**BED-type domain-containing protein (OsJ_19692), Oryza sativa**

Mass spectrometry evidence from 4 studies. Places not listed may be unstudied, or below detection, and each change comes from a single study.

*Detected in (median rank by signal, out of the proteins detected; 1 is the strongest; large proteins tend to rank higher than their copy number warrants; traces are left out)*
* cultured cells — no. 380 of 1900 (1 study)
* leaf — no. 1700 of 7700 (2 studies, 1600 to 1800)
* seed — no. 2600 of 6000 (1 study)

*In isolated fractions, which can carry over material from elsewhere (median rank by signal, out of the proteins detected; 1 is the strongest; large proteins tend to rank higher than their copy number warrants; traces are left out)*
* chloroplasts, membranes — no. 110 of 440 (1 study)

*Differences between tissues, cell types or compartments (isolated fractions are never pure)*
* seed vs leaf — Oryza sativa — 1.9x lower (n=3)